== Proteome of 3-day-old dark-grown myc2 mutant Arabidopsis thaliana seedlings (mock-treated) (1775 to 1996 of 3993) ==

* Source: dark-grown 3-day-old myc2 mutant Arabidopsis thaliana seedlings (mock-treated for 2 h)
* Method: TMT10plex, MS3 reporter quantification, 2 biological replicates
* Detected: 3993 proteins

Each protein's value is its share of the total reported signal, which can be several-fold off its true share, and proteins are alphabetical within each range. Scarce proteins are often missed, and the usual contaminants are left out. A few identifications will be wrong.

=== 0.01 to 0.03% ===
* 4CL2 – 4-coumarate--CoA ligase 2 [Q9S725]
* ABCC14 – ABC transporter C family member 14 [Q9LZJ5]
* ABCG34 – ABC transporter G family member 34 [Q7PC87]
* ADK2 – Adenylate kinase 3 [Q9FK35]
* AGO1 – Protein argonaute 1 [O04379]
* AHA11/AHA4 – ATPase 11, plasma membrane-type [Q9LV11]
* ALEU – Thiol protease aleurain [Q8H166]
* APL2 – Glucose-1-phosphate adenylyltransferase large subunit 2, chloroplastic [P55230]
* ASN3 – Asparagine synthetase [glutamine-hydrolyzing] 3 [Q9LFU1]
* AT1G14170 – RNA-binding KH domain-containing protein
* At1g15810 – S15/NS1, RNA-binding protein [AT1G15810]
* AT1G16560 – Per1-like family protein
* At1g17220 – Translation initiation factor IF-2, chloroplastic [Q9SHI1]
* At1g19880 – Regulator of chromosome condensation (RCC1) family protein [AT1G19880]
* AT1G21630 – Calcium-binding EF hand family protein
* At1g27430 – GYF domain-containing protein [AT1G27430]
* AT1G29850 – double-stranded DNA-binding family protein
* At1g33230 – TMPIT-like protein [AT1G33230]
* AT1G44835 – YbaK/aminoacyl-tRNA synthetase-associated domain
* At1g52740/H2AV/At2g38810 – Probable histone H2A variant 3 [Q9C944]
* AT1G53165.2 – Protein kinase superfamily protein
* AT1G56110 – homolog of nucleolar protein NOP56
* At1g60420 – Probable nucleoredoxin 1 [O80763]
* At1g64850 – Calcium-binding EF hand family protein [AT1G64850]
* At1g69340 – appr-1-p processing enzyme family protein [AT1G69340]
* AT1G78260 – RNA-binding (RRM/RBD/RNP motifs) family protein
* At1g79010/At1g16700 – NADH dehydrogenase [ubiquinone] iron-sulfur protein 8-A, mitochondrial [Q42599]
* At2g18330 – AAA-type ATPase family protein [AT2G18330]
* At2g18540 – Vicilin-like seed storage protein At2g18540 [F4IQK5]
* At2g26230 – Uricase [O04420]
* AT2G31060 – elongation factor family protein
* At2g31240 – Tetratricopeptide repeat (TPR)-like superfamily protein [AT2G31240]
* At2g32600 – hydroxyproline-rich glycoprotein family protein [AT2G32600]
* AT2G34310 – unknown protein
* At2g34970 – Trimeric LpxA-like enzyme [AT2G34970]
* AT2G36410 – Family of unknown function (DUF662)
* AT2G45010 – PLAC8 family protein
* At2g45180 – Bifunctional inhibitor/lipid-transfer protein/seed storage 2S albumin superfamily protein [AT2G45180]
* AT3G03340 – LUC7 related protein
* At3g07090 – PPPDE putative thiol peptidase family protein [AT3G07090]
* At3g18570 – Oleosin family protein [AT3G18570]
* At3g18790 – FUNCTIONS IN: molecular_function unknown [AT3G18790]
* AT3G18860 – transducin family protein / WD-40 repeat family protein
* At3g18940 – clast3-related [AT3G18940]
* At3g44330 – INVOLVED IN: protein processing [AT3G44330]
* AT3G50590.1 – Transducin/WD40 repeat-like superfamily protein
* At3g53560 – Tetratricopeptide repeat (TPR)-like superfamily protein [AT3G53560]
* At4g00090 – Transducin/WD40 repeat-like superfamily protein [AT4G00090]
* At4g08520 – Coatomer subunit zeta-3 [Q8H1F4]
* At4g12770 – Auxilin-related protein 2 [Q0WQ57]
* AT4G17140.1 – pleckstrin homology (PH) domain-containing protein
* AT4G17720.1 – RNA-binding (RRM/RBD/RNP motifs) family protein
* At4g27130 – Protein translation factor SUI1 homolog 1 [P41568]
* AT4G30480.2 – Tetratricopeptide repeat (TPR)-like superfamily protein
* At4g31570 – Nucleoporin [AT4G31570]
* AT4G38350.1 – Patched family protein
* AT4G39860 – unknown protein
* At5g07860 – HXXXD-type acyl-transferase family protein [AT5G07860]
* AT5G09890 – Protein kinase family protein
* AT5G20060 – alpha/beta-Hydrolases superfamily protein
* At5g28740 – Tetratricopeptide repeat (TPR)-like superfamily protein [AT5G28740]
* At5g38830 – Cysteine--tRNA ligase 2, cytoplasmic [B3LFA4]
* AT5G44020.1 – HAD superfamily, subfamily IIIB acid phosphatase
* AT5G44720 – Molybdenum cofactor sulfurase family protein
* At5g52420 – unknown protein [AT5G52420]
* At5g60460 – Preprotein translocase Sec, Sec61-beta subunit protein [AT5G60460]
* ATP4 – ATP synthase protein MI25 [Q04613]
* BETAA-AD – Beta-adaptin-like protein A [Q9LDK9]
* BGAL9 – Beta-galactosidase 9 [Q9SCV3]
* BGLU44 – Beta-glucosidase 44 [Q9LV33]
* BSL1 – Serine/threonine-protein phosphatase BSL1 [Q8L7U5]
* CALS9 – Callose synthase 9 [Q9SFU6]
* CGS1 – Cystathionine gamma-synthase 1, chloroplastic [P55217]
* CHLD – Magnesium-chelatase subunit ChlD, chloroplastic [Q9SJE1]
* CLASP – CLIP-associated protein [Q8RWY6]
* CLPP2 – ATP-dependent Clp protease proteolytic subunit 2, mitochondrial [Q9FN42]
* CPEFG – Elongation factor G, chloroplastic [Q9SI75]
* CPK4 – Calcium-dependent protein kinase 4 [Q38869]
* CSD1/CSD3 – Superoxide dismutase [Cu-Zn] 1 [P24704]
* CUL3A/CUL3B – Cullin-3A [Q9ZVH4]
* CUL4 – Cullin-4 [Q8LGH4]
* CYP21-4 – Peptidyl-prolyl cis-trans isomerase CYP21-4 [Q9C835]
* CYP71B6 – Cytochrome P450 71B6 [O65787]
* DAP – LL-diaminopimelate aminotransferase, chloroplastic [Q93ZN9]
* DEK2 – DEK domain-containing chromatin-associated protein 2 [Q84JB7]
* DHDPS1 – 4-hydroxy-tetrahydrodipicolinate synthase 1, chloroplastic [Q9LZX6]
* ECA1 – Calcium-transporting ATPase 1, endoplasmic reticulum-type [P92939]
* EIF4B3 – Eukaryotic translation initiation factor 4B3 [Q9SZP8]
* ERF1-2 – Eukaryotic peptide chain release factor subunit 1-2 [Q9LPV8]
* EXL2 – Protein EXORDIUM-like 2 [Q9FE06]
* EXLA1 – Expansin-like A1 [Q9LZT4]
* EXO84B – Exocyst complex component EXO84B [Q9LTB0]
* FAH – Fumarylacetoacetase [Q8RW90]
* FAHD1 – Oxaloacetate tautomerase FAHD1, mitochondrial [Q93ZE5]
* FIP37 – FKBP12-interacting protein of 37 kDa [Q9ZSZ8]
* FLK – Flowering locus K homology domain [Q9SR13]
* FPGS1 – Folylpolyglutamate synthase [F4K2A1]
* FSD3 – Superoxide dismutase [Fe] 3, chloroplastic [Q9FMX0]
* FTSH11 – ATP-dependent zinc metalloprotease FTSH 11, chloroplastic/mitochondrial [Q9FGM0]
* FTSZ1 – Cell division protein FtsZ homolog 1, chloroplastic [Q42545]
* G6PD6 – Glucose-6-phosphate 1-dehydrogenase 6, cytoplasmic [Q9FJI5]
* GC1 – Golgin candidate 1 [Q8S8N9]
* GGP1 – Gamma-glutamyl peptidase 1 [Q9M0A7]
* GLDP1 – Glycine dehydrogenase (decarboxylating) 1, mitochondrial [Q94B78]
* GLP4/At1g02335/GLP10 – Germin-like protein subfamily 2 member 1 [P94014]
* GPAT4 – Glycerol-3-phosphate 2-O-acyltransferase 4 [Q9LMM0]
* GRXC2 – Glutaredoxin-C2 [Q9FNE2]
* GSA2 – Glutamate-1-semialdehyde 2,1-aminomutase 2, chloroplastic [Q42522]
* GSTU8 – Glutathione S-transferase U8 [Q9SR36]
* GYRA – DNA gyrase subunit A, chloroplastic/mitochondrial [Q9CAF6]
* HCF136 – Photosystem II stability/assembly factor HCF136, chloroplastic [O82660]
* HHL1 – Protein HHL1, chloroplastic [Q8LDL0]
* HISN1A – ATP phosphoribosyltransferase 1, chloroplastic [Q9S762]
* HMGB1 – High mobility group B protein 1 [O49595]
* HMGB3 – High mobility group B protein 3 [P93047]
* HMT-2 – Homocysteine S-methyltransferase 2 [Q9M1W4]
* HSBP – Heat shock factor-binding protein [Q8GW48]
* HTD1 – Protein HEAT STRESS TOLERANT DWD 1 [Q9ZUN8]
* IDH1 – Isocitrate dehydrogenase [NAD] regulatory subunit 1, mitochondrial [Q8LFC0]
* JAL10/JAL9 – Jacalin-related lectin 10 [Q8GWI7]
* JAL20 – Jacalin-related lectin 20 [O80998]
* KAS2 – 3-oxoacyl-[acyl-carrier-protein] synthase II, chloroplastic [Q9C9P4]
* KEU – SNARE-interacting protein KEULE [Q9C5X3]
* KIN14E – Kinesin-like protein KIN-14E [Q9FHN8]
* KOR – Endoglucanase 25 [Q38890]
* LARP1C – La-related protein 1C [Q94K80]
* LCB2b/LCB2a – Long chain base biosynthesis protein 2b [Q9M304]
* LFNR1 – Ferredoxin--NADP reductase, leaf isozyme 1, chloroplastic [Q9FKW6]
* LTPG1 – Non-specific lipid transfer protein GPI-anchored 1 [Q9C7F7]
* MAP1A – Methionine aminopeptidase 1A [Q9SLN5]
* MAP1B – Methionine aminopeptidase 1B, chloroplastic [Q9FV52]
* MCCA – Methylcrotonoyl-CoA carboxylase subunit alpha, mitochondrial [Q42523]
* MORF5 – Multiple organellar RNA editing factor 5, chloroplastic/mitochondrial [Q9C7Y2]
* MOS14 – Transportin MOS14 [Q8GUL2]
* MSI2 – WD-40 repeat-containing protein MSI2 [O22468]
* MSR1 – Protein MANNAN SYNTHESIS-RELATED 1 [Q9LU40]
* MT-CYB – Cytochrome b [P42792]
* MURE – UDP-N-acetylmuramoyl-L-alanyl-D-glutamate--2,6-diaminopimelate ligase MurE homolog, chloroplastic [F4I3P9]
* MVP1 – Inactive GDSL esterase/lipase-like protein 25 [Q7XA74]
* NBP35 – Cytosolic Fe-S cluster assembly factor NBP35 [Q8H1Q2]
* NFD2 – Protein NUCLEAR FUSION DEFECTIVE 2 [Q9FYL8]
* NPF8.3 – Protein NRT1/ PTR FAMILY 8.3 [P46032]
* OPR2 – 12-oxophytodienoate reductase 2 [Q8GYB8]
* PAE3 – Pectin acetylesterase 3 [O80731]
* PAL2 – Phenylalanine ammonia-lyase 2 [P45724]
* PAP1 – Probable plastid-lipid-associated protein 1, chloroplastic [O81439]
* PAP10 – Probable plastid-lipid-associated protein 10, chloroplastic [Q8W4F1]
* PAP26 – Bifunctional purple acid phosphatase 26 [Q949Y3]
* PAP4 – Probable plastid-lipid-associated protein 4, chloroplastic [Q9LU85]
* PAPP5 – Serine/threonine-protein phosphatase 5 [Q84XU2]
* PDIL5-2 – Protein disulfide-isomerase 5-2 [Q94F09]
* PER31 – Peroxidase 31 [Q9LHA7]
* PER35 – Peroxidase 35 [Q96510]
* PER44 – Peroxidase 44 [Q93V93]
* PEX22 – Peroxisome biogenesis protein 22 [Q9LSX7]
* PFD2 – Prefoldin subunit 2 [Q9LJ98]
* PGDH2 – D-3-phosphoglycerate dehydrogenase 2, chloroplastic [O04130]
* PLP3B – Thioredoxin domain-containing protein PLP3B [Q8LCV1]
* PME44 – Probable pectinesterase/pectinesterase inhibitor 44 [Q9SMY7]
* PPC2 – Phosphoenolpyruvate carboxylase 2 [Q5GM68]
* PRR2 – Pinoresinol reductase 2 [Q9SVP6]
* PUX10 – Plant UBX domain-containing protein 10 [Q9M0N1]
* PUX5 – Plant UBX domain-containing protein 5 [Q7Y175]
* PVA13 – Vesicle-associated protein 1-3 [Q84WW5]
* PYR4 – Dihydroorotase, mitochondrial [O04904]
* RABA5C – Ras-related protein RABA5c [P28187]
* RANGAP1 – RAN GTPase-activating protein 1 [Q9LE82]
* RBP47B' – Polyadenylate-binding protein RBP47B' [Q8VXZ9]
* RH12/RH6 – DEAD-box ATP-dependent RNA helicase 12 [Q9M2E0]
* rpl16 – Large ribosomal subunit protein uL16c [P56793]
* RPL2-C – Large ribosomal subunit protein uL2my, C-terminal part [Q8VZU4]
* rpl32 – Large ribosomal subunit protein bL32c [P61847]
* RPL35D – Large ribosomal subunit protein uL29w [Q9LZ41]
* RPL36B – Large ribosomal subunit protein eL36y [Q9M352]
* RPL38A – Large ribosomal subunit protein eL38z/eL38y [O22860]
* RPN2B – 26S proteasome non-ATPase regulatory subunit 1 homolog B [Q9MAT0]
* RPS13 – Small ribosomal subunit protein uS13c [P42732]
* rps2 – Small ribosomal subunit protein uS2c [P56797]
* RPS9C – Small ribosomal subunit protein uS4y [Q9FLF0]
* RTNLB13 – Reticulon-like protein B13 [O64837]
* RZ1C – Glycine-rich RNA-binding protein RZ1C [Q8RWN5]
* SAC9 – Probable phosphoinositide phosphatase SAC9 [Q7XZU0]
* SAHH2 – Adenosylhomocysteinase 2 [Q9LK36]
* SDH7B – Succinate dehydrogenase subunit 7B, mitochondrial [Q3E870]
* SEC15B – Exocyst complex component SEC15B [F4JHH5]
* SEC3A/SEC3B – Exocyst complex component SEC3A [Q9SX85]
* SFGH – S-formylglutathione hydrolase [Q8LAS8]
* SHM1 – Serine hydroxymethyltransferase 1, mitochondrial [Q9SZJ5]
* SNX2A – Sorting nexin 2A [Q8L5Z7]
* SPDSYN2 – Spermidine synthase 2 [O48661]
* SRP14 – Signal recognition particle 14 kDa protein [O04421]
* STP1 – Sugar transport protein 1 [P23586]
* STY8 – Serine/threonine-protein kinase STY8 [O22558]
* TAA1 – L-tryptophan--pyruvate aminotransferase 1 [Q9S7N2]
* TAAC – Thylakoid ADP,ATP carrier protein, chloroplastic [Q9M024]
* TENA_E – Bifunctional TENA-E protein [Q9ASY9]
* THF1 – Protein THYLAKOID FORMATION 1, chloroplastic [Q9SKT0]
* TIF3F1 – Eukaryotic translation initiation factor 3 subunit F [O04202]
* TIM – Triosephosphate isomerase, chloroplastic [Q9SKP6]
* TIM44-2 – Mitochondrial import inner membrane translocase subunit TIM44-2 [Q5XF06]
* TOM20-4 – Mitochondrial import receptor subunit TOM20-4 [P82805]
* TOM40-1 – Mitochondrial import receptor subunit TOM40-1 [Q9LHE5]
* TOPP2 – Serine/threonine-protein phosphatase PP1 isozyme 2 [P48482]
* TPC1 – Two pore calcium channel protein 1 [Q94KI8]
* TPLATE – Protein TPLATE [F4J8D3]
* TPT – Triose phosphate/phosphate translocator TPT, chloroplastic [Q9ZSR7]
* TRM9 – tRNA (carboxymethyluridine(34)-5-O)-methyltransferase [Q94A09]
* TRX5 – Thioredoxin H5 [Q39241]
* TUBB9 – Tubulin beta-9 chain [P29517]
* TYW1 – S-adenosyl-L-methionine-dependent tRNA 4-demethylwyosine synthase [Q8RXN5]
* UBA2A – UBP1-associated protein 2A [Q9LES2]
* UEV1A – Ubiquitin-conjugating enzyme E2 variant 1A [Q93YP0]
* UMK1 – Probable UMP-CMP kinase 1 [Q8VY84]
* URGT1 – UDP-rhamnose/UDP-galactose transporter 1 [Q9SRE4]
* URH2 – Probable uridine nucleosidase 2 [Q8LAC4]
* VPS32.1 – Vacuolar protein sorting-associated protein 32 homolog 1 [O82197]
* VPS35A – Vacuolar protein sorting-associated protein 35A [Q7X659]
* VPS53 – Vacuolar protein sorting-associated protein 53 A [Q0WQF4]
* VTI11 – Vesicle transport v-SNARE 11 [Q9SEL6]
* WDL5 – Protein WVD2-like 5 [Q94C48]
* WEB1 – Protein WEAK CHLOROPLAST MOVEMENT UNDER BLUE LIGHT 1 [O48724]
* XK2 – Xylulose kinase 2 [Q949W8]